# PFAS, Phosphoribosylformylglycinamidine synthase, Homo sapiens [O15067] (entries 1 to 266 of 1065)

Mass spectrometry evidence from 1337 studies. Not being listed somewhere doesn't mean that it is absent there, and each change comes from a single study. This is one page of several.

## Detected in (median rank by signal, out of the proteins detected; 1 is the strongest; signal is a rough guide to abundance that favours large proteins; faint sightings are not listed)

- B-ALL cells — no. 78 of 1800 (1 study)
- RC-K8 cells — no. 180 of 7800 (1 study)
- KBM-7 cells — no. 220 of 7500 (1 study)
- H9 embryonic stem cells — no. 180 of 4600 (1 study)
- CHME3 cells — no. 180 of 3800 (1 study)
- 1321N1 cells — no. 310 of 11000 (1 study)
- LS180 cells — no. 320 of 11000 (1 study)
- LUHMES cells — no. 210 of 4700 (2 studies, 110 to 310)
- renal proximal tubular epithelial cells (Homo sapiens with BK polyomavirus) — no. 270 of 7500 (1 study)
- TEX cells — no. 260 of 6800 (1 study)
- renal proximal tubular epithelial cells — no. 290 of 7500 (1 study)
- HEK293T cells (Homo sapiens with Human immunodeficiency virus 1) — no. 95 of 800 (1 study)
- 92-1 cells — no. 180 of 2900 (1 study)
- A549 cells (Homo sapiens with Influenza B virus) — no. 260 of 5300 (1 study)
- endothelial cells — no. 230 of 4300 (1 study)
- embryoid bodies — no. 310 of 7200 (1 study)
- pancreatic stellate cells — no. 240 of 4200 (1 study)
- UPMD2 cells — no. 210 of 3200 (1 study)
- hESC-derived organoids — no. 320 of 7200 (1 study)
- GSC456 glioblastoma stem cells — no. 320 of 7000 (1 study)
- A549-hACE2 cells (Homo sapiens with Severe acute respiratory syndrome coronavirus 2) — no. 320 of 6700 (1 study)
- SIG-M5 cells — no. 300 of 5800 (1 study)
- SD-1 cells — no. 300 of 5700 (1 study)
- MO3.13 cells — no. 160 of 1700 (4 studies, 37 to 590)
- A549-hACE2 cells — no. 330 of 6700 (1 study)
- CD34+ hematopoietic stem/progenitor cells — no. 340 of 7000 (1 study)
- A549 cells (Homo sapiens with Human adenovirus C serotype 5) — no. 320 of 5600 (1 study)
- induced pluripotent stem cells — no. 360 of 7000 (20 studies, middle half 280 to 520)
- UPMM2 cells — no. 240 of 3000 (1 study)
- osteosarcoma cells — no. 370 of 7100 (1 study)
- lymphoblastoid cells — no. 260 of 3600 (2 studies, 260 to 270)
- internal thoracic artery endothelial cells — no. 240 of 3000 (1 study)
- RS4;11 cells — no. 340 of 5800 (1 study)
- UM-UC-3 cells — no. 290 of 4100 (2 studies, 270 to 310)
- SW480 and SW620 cells — no. 290 of 3700 (1 study)
- 2102Ep cells — no. 270 of 3200 (1 study)
- OECM-1 cells — no. 390 of 6700 (1 study)
- 293T cells (Homo sapiens with Severe acute respiratory syndrome coronavirus 2) — no. 420 of 7600 (1 study)
- naive pluripotent stem cells — no. 320 of 4300 (1 study)
- pluripotent stem cells — no. 370 of 5600 (1 study)
- SNU-C5 cells (Homo sapiens with Escherichia coli) — no. 480 of 9100 (1 study)
- RKO cells — no. 370 of 5200 (9 studies, middle half 330 to 390)
- PL-21 cells — no. 390 of 5700 (1 study)
- JeKo-1 cells — no. 380 of 5500 (1 study)
- U1 cells (Homo sapiens with Human immunodeficiency virus 1) — no. 410 of 6400 (1 study)
- NALM-6 cells — no. 470 of 8100 (1 study)
- ES-2 cells — no. 360 of 4800 (1 study)
- HAP1 cells — no. 450 of 7000 (12 studies, middle half 270 to 560)
- OCI-AML2 cells — no. 390 of 5200 (2 studies, 370 to 410)
- stem cell-derived cerebral organoids — no. 400 of 5600 (1 study)
- pancreatic cancer cell lines — no. 320 of 3500 (1 study)
- Ewing sarcoma xenograft tumors (Homo sapiens with Mus musculus) — no. 410 of 5600 (1 study)
- OCI-AML3 cells — no. 360 of 4300 (3 studies, 330 to 960)
- IGROV1 cells — no. 400 of 5200 (1 study)
- C-28/I2 cells — no. 340 of 3800 (1 study)
- SNU-C5 cells — no. 500 of 8000 (1 study)
- RD cells (Homo sapiens with Enterovirus A71) — no. 280 of 2600 (1 study)
- HEL92.1.7 cells — no. 430 of 5800 (1 study)
- SK-N-BE(2) cells (Homo sapiens with Human alphaherpesvirus 3) — no. 420 of 5600 (1 study)
- A673 cells — no. 440 of 5900 (2 studies, 390 to 480)
- OCI-AML5 cells — no. 440 of 5900 (1 study)
- iPS cells — no. 330 of 3400 (5 studies, 250 to 770)
- HUVEC-CS cells — no. 440 of 5900 (1 study)
- 143B cells — no. 390 of 4500 (1 study)
- HEK293T cells (Homo sapiens with Severe acute respiratory syndrome coronavirus 2) — no. 420 of 5200 (1 study)
- iPSC-derived neuronal cells — no. 510 of 7600 (1 study)
- bladder cancer cell lines — no. 410 of 4900 (1 study)
- differentiated neural progenitor cells — no. 460 of 5900 (1 study)
- PEER cells — no. 340 of 3400 (1 study)
- epithelial cells — no. 320 of 2900 (1 study)
- SCaBER cells — no. 440 of 5400 (1 study)
- KURAMOCHI cells — no. 430 of 5100 (1 study)
- SNU-423 cells — no. 490 of 6600 (1 study)
- MEL202 R625G-DEG cells — no. 540 of 7900 (1 study)
- ovarian clear cell carcinoma cells — no. 480 of 6100 (1 study)
- 293T cells — no. 450 of 5400 (2 studies, 440 to 460)
- stratum corneum — no. 370 of 3500 (1 study)
- KARPAS-45 cells — no. 360 of 3400 (1 study)
- NT2-D1 cells — no. 430 of 4800 (1 study)
- UT-7 cells — no. 470 of 5900 (1 study)
- iPSC-derived myoblasts — no. 470 of 5700 (1 study)
- SU-DIPGXIII cells — no. 320 of 2600 (1 study)
- embryonic stem cells — no. 530 of 7100 (6 studies, 290 to 2000)
- A549 cells (Homo sapiens with Simian adenovirus Y25 with Severe acute respiratory syndrome coronavirus 2) — no. 500 of 6400 (1 study)
- cervical squamous cell carcinoma cells — no. 500 of 6300 (1 study)
- HCCLM3 cells — no. 480 of 5800 (1 study)
- dermal microvascular endothelial cells — no. 520 of 6700 (2 studies, 510 to 530)
- Hep3B2.1-7 cells — no. 520 of 6600 (1 study)
- T-REx-293 cells — no. 540 of 7100 (2 studies, 350 to 730)
- OCI-Ly1 cells — no. 570 of 7900 (1 study)
- ChiPS4 cells — no. 400 of 3900 (1 study)
- HEK293 Flp-In cells — no. 600 of 8400 (1 study)
- MDA-MB-231-LM2 cells — no. 490 of 5600 (1 study)
- HEK293T cells — no. 460 of 4900 (49 studies, middle half 300 to 730)
- EOL-1 cells — no. 500 of 5900 (1 study)
- A549 cells — no. 520 of 6200 (31 studies, middle half 410 to 770)
- LM2 cells — no. 570 of 7400 (1 study)
- medulloblastoma — no. 580 of 7700 (2 studies, 370 to 780)
- giant cell tumor of bone cells — no. 560 of 7000 (1 study)
- Flp-In 293 cells — no. 580 of 7700 (1 study)
- A2780 cells — no. 530 of 6100 (4 studies, 430 to 940)
- SET-2 cells — no. 520 of 5900 (1 study)
- NLF cells — no. 410 of 3600 (1 study)
- SW620 cells — no. 490 of 5000 (6 studies, 330 to 840)
- MOLT-4 cells — no. 520 of 5600 (2 studies, 250 to 780)
- cultured cancer cells — no. 630 of 8300 (1 study)
- A549-ACE2 cells (Homo sapiens with Severe acute respiratory syndrome-related coronavirus) — no. 520 of 5700 (1 study)
- ACHN cells — no. 410 of 3400 (1 study)
- acute myeloid leukemia cells — no. 460 of 4300 (1 study)
- U937 cells — no. 520 of 5400 (6 studies, 360 to 1100)
- cancer cell lines — no. 590 of 6900 (2 studies, 310 to 870)
- lymphoma cell lines — no. 670 of 9100 (1 study)
- HLE-B3 cells — no. 480 of 4600 (1 study)
- ML-2 cells — no. 540 of 5800 (1 study)
- A549-ACE2 cells (Homo sapiens with Severe acute respiratory syndrome coronavirus 2) — no. 540 of 5700 (3 studies, 270 to 550)
- imBMEP-A cells — no. 420 of 3500 (1 study)
- MD55A3 cells — no. 630 of 7700 (1 study)
- trophectoderm-like cells — no. 670 of 8600 (1 study)
- P12-ICHIKAWA cells — no. 420 of 3300 (1 study)
- WM239A cells — no. 610 of 7200 (1 study)
- CCRF-CEM cells — no. 440 of 3600 (1 study)
- A549-ACE2 cells — no. 550 of 5700 (3 studies, 260 to 580)
- Patu-T cells — no. 380 of 2800 (1 study)
- OPM-2 cells — no. 670 of 8100 (1 study)
- iPSC-derived neurons — no. 610 of 6800 (6 studies, 420 to 1300)
- iPSC-derived neural cells — no. 670 of 8300 (1 study)
- NCH82 cells — no. 380 of 2600 (1 study)
- pluripotent stem cell-derived neurons — no. 480 of 4100 (1 study)
- WM-266-4 cells — no. 370 of 2500 (1 study)
- A549 cells (Homo sapiens with Severe acute respiratory syndrome coronavirus 2) — no. 480 of 4100 (4 studies, 310 to 740)
- ME-1 cells — no. 570 of 5800 (1 study)
- iPSC-derived astrocytes (Homo sapiens with JC polyomavirus) — no. 660 of 7600 (1 study)
- iPSC-derived podocytes — no. 440 of 3400 (1 study)
- HEK293 cells — no. 560 of 5400 (53 studies, middle half 400 to 740)
- NCI-H1975 cells — no. 560 of 5500 (2 studies, 460 to 670)
- lentoid bodies — no. 710 of 8700 (1 study)
- neural stem cells — no. 700 of 8400 (2 studies, 660 to 740)
- ACH-3P cells — no. 390 of 2600 (1 study)
- SH-SY5Y cells — no. 650 of 7100 (15 studies, middle half 530 to 940)
- PLB-985 cells — no. 600 of 5900 (1 study)
- A549 cells (Homo sapiens with Influenza A virus) — no. 650 of 7100 (4 studies, 320 to 940)
- NBL-S cells — no. 490 of 3900 (1 study)
- ALL-SIL cells — no. 450 of 3300 (1 study)
- prostate tumor orthograft (Homo sapiens with Mus musculus) — no. 430 of 3000 (1 study)
- DU145 cells — no. 620 of 6200 (2 studies, 500 to 730)
- PSN1 cells — no. 740 of 8900 (1 study)
- MOLT-16 cells — no. 460 of 3400 (1 study)
- hTERT RPE-1 cells — no. 670 of 7100 (3 studies, 630 to 1100)
- 1BR3-hTERT cells — no. 680 of 7400 (1 study)
- peripheral blood leukocytes — no. 510 of 4100 (1 study)
- Huh1 cells — no. 620 of 5900 (2 studies, 290 to 940)
- LM3 cells — no. 590 of 5300 (1 study)
- THP-1 cells (Homo sapiens with Semliki Forest virus) — no. 570 of 4900 (1 study)
- choroid plexus organoids — no. 640 of 6300 (1 study)
- T24 cells — no. 540 of 4400 (4 studies, 390 to 1000)
- D283 Med cells — no. 800 of 9600 (1 study)
- WPMY-1 cells — no. 450 of 3100 (1 study)
- AC16 cells (Homo sapiens with Severe acute respiratory syndrome coronavirus 2) — no. 540 of 4400 (1 study)
- HPB-ALL cells — no. 470 of 3200 (1 study)
- NB1 cells — no. 760 of 8300 (2 studies, 570 to 950)
- brainstem organoids — no. 460 of 3000 (1 study)
- brain microvascular endothelial cells — no. 590 of 4900 (5 studies, 450 to 980)
- T-ALL cells — no. 580 of 4800 (2 studies, 560 to 600)
- Ramos cells — no. 570 of 4500 (5 studies, 290 to 1100)
- SUP-T1 cells — no. 470 of 3100 (1 study)
- neural stem cell spheroids — no. 440 of 2600 (1 study)
- UPMM3 cells — no. 490 of 3200 (1 study)
- neural progenitor cells — no. 660 of 5700 (5 studies, 510 to 1400)
- Expi293F cells — no. 510 of 3400 (1 study)
- KM12L4a cells — no. 660 of 5600 (1 study)
- iPSC-derived cardiac cells — no. 720 of 6800 (1 study)
- A375 cells — no. 660 of 5600 (14 studies, middle half 460 to 820)
- PNT1A cells — no. 650 of 5300 (1 study)
- JJN-3 cells — no. 820 of 8400 (1 study)
- SUIT-2.028 cells — no. 370 of 1700 (1 study)
- MUTZ-3 cells — no. 580 of 4200 (1 study)
- medulloblastoma tumor — no. 820 of 8300 (1 study)
- A-498 cells — no. 660 of 5300 (2 studies, 630 to 680)
- 786-O cells — no. 360 of 1600 (1 study)
- LOUCY cells — no. 550 of 3600 (1 study)
- Kasumi-1 cells — no. 610 of 4500 (3 studies, 560 to 670)
- QBI-293 cells — no. 760 of 7000 (1 study)
- hepatic progenitor cells — no. 530 of 3400 (1 study)
- BT-549 cells — no. 700 of 5900 (4 studies, 430 to 1200)
- C-33 A cells — no. 340 of 1400 (1 study)
- urothelial cells — no. 800 of 7500 (1 study)
- BeWo b30 cells — no. 590 of 4000 (1 study)
- RCC4 cells — no. 740 of 6300 (1 study)
- LNCaP-abl cells — no. 400 of 1900 (1 study)
- H1299 cells — no. 800 of 7300 (3 studies, 340 to 910)
- BJ-5ta cells — no. 750 of 6400 (1 study)
- urothelial cells (Homo sapiens with BK polyomavirus) — no. 810 of 7500 (1 study)
- KG-1a cells — no. 730 of 6000 (1 study)
- HEK293A cells — no. 620 of 4400 (1 study)
- SKM-1 cells — no. 740 of 6000 (1 study)
- trophoblast stem cells — no. 690 of 5200 (2 studies, 670 to 710)
- HPNE cells — no. 670 of 4900 (1 study)
- U-87 MG cells — no. 690 of 5200 (4 studies, 590 to 1100)
- BLM cells — no. 850 of 7700 (1 study)
- AML cells — no. 740 of 5800 (4 studies, 570 to 2800)
- bone marrow stromal stem cells — no. 590 of 3700 (1 study)
- induced neurons — no. 750 of 5900 (5 studies, 580 to 860)
- RERF-LC-KJ cells — no. 570 of 3300 (1 study)
- LNCaP AI cells — no. 810 of 6700 (1 study)
- BxPC-3 cells — no. 570 of 3300 (3 studies, 570 to 1100)
- LP-1 cells — no. 900 of 8100 (1 study)
- RD cells — no. 880 of 7700 (2 studies, 700 to 1100)
- iPSC-derived cardiomyocyte differentiation culture — no. 670 of 4400 (1 study)
- SK-N-BE(2) cells — no. 830 of 6600 (2 studies, 420 to 1200)
- cerebral thrombus — no. 240 of 530 (1 study)
- tumor — no. 810 of 6200 (1 study)
- CD34+ bone marrow cells — no. 660 of 4100 (1 study)
- KG-1 cells — no. 800 of 6000 (1 study)
- SK-N-SH cells (Homo sapiens with Japanese encephalitis virus) — no. 580 of 3200 (1 study)
- hematopoietic stem cells — no. 610 of 3500 (1 study)
- OV81.2 cells — no. 880 of 7200 (1 study)
- SK-N-SH cells (Homo sapiens with West Nile virus) — no. 590 of 3200 (1 study)
- HMEC-1 cells — no. 600 of 3300 (1 study)
- H4 neuroglioma cells — no. 610 of 3500 (1 study)
- red blood cells — no. 260 of 620 (6 studies, 170 to 310)
- COR-L24 cells — no. 960 of 8500 (1 study)
- Jurkat cells — no. 780 of 5600 (19 studies, middle half 450 to 910)
- cultured breast cell line — no. 870 of 6900 (1 study)
- triple-negative breast cancer cells — no. 500 of 2300 (1 study)
- SUIT-2 cells — no. 510 of 2300 (2 studies, 440 to 580)
- HEK293T cells (Homo sapiens with Human immunodeficiency virus 2) — no. 300 of 820 (1 study)
- SK-MEL-147 cells — no. 950 of 8000 (1 study)
- brain endothelial cells — no. 980 of 8500 (1 study)
- K562 cells — no. 820 of 5900 (23 studies, middle half 710 to 1100)
- EA.hy926 cells — no. 950 of 7900 (2 studies, 690 to 1200)
- NCI-H1568 cells — no. 900 of 7200 (1 study)
- CHP-212 cells — no. 470 of 1900 (1 study)
- MEG-01 cells — no. 930 of 7300 (2 studies, 810 to 1000)
- SQ20B cells — no. 620 of 3200 (1 study)
- LX-2 cells — no. 930 of 7300 (2 studies, 730 to 1100)
- A1847 cells — no. 720 of 4400 (1 study)
- diffuse intrinsic pontine glioma cells — no. 560 of 2600 (1 study)
- stem cell-derived cardiomyocyte aggregates — no. 690 of 4000 (1 study)
- SK-N-SH cells (Homo sapiens with Severe acute respiratory syndrome coronavirus 2) — no. 750 of 4600 (1 study)
- MM.1S cells — no. 830 of 5600 (8 studies, middle half 720 to 960)
- U251 cells — no. 820 of 5400 (3 studies, 510 to 1300)
- IMR-32 cells — no. 630 of 3200 (1 study)
- SEM cells — no. 1000 of 8100 (1 study)
- NT2 cells — no. 870 of 6100 (2 studies, 850 to 890)
- thymus — no. 620 of 3100 (1 study)
- DAOY cells — no. 870 of 5900 (2 studies, 750 to 980)
- endothelial colony forming cells — no. 1000 of 8300 (1 study)
- HK-2 cells (Homo sapiens with Severe acute respiratory syndrome coronavirus 2) — no. 740 of 4300 (1 study)
- HL-60 cells — no. 770 of 4600 (6 studies, 300 to 1100)
- SaOS-2 cells — no. 830 of 5400 (2 studies, 540 to 1100)
- SK-N-SH cells — no. 650 of 3300 (1 study)
- Panc-1 cells — no. 850 of 5600 (8 studies, middle half 730 to 1200)
- U2OS cells — no. 810 of 5000 (19 studies, middle half 470 to 1000)
- MOLM-13 cells — no. 800 of 4800 (4 studies, 440 to 1200)
- bone marrow mesenchymal stem cells — no. 850 of 5500 (2 studies, 660 to 1000)
- pancreatic neuroendocrine neoplasm — no. 960 of 7000 (1 study)
- pancreatic cancer cells — no. 910 of 6300 (3 studies, 370 to 1700)
- SW480 cells — no. 930 of 6500 (9 studies, middle half 650 to 1300)
- GAMG cells — no. 970 of 7000 (2 studies, 850 to 1100)
- RPE1 cells — no. 640 of 3000 (5 studies, 490 to 750)
- Ewing sarcoma cells — no. 1000 of 7300 (1 study)
- Caki-2 cells — no. 670 of 3300 (1 study)
- MV4-11 cells — no. 940 of 6300 (6 studies, 350 to 1100)
- Burkitt lymphoma tumor — no. 830 of 4900 (1 study)
- HSB-2 cells — no. 680 of 3300 (1 study)
- melanoma — no. 1000 of 7300 (3 studies, 650 to 2300)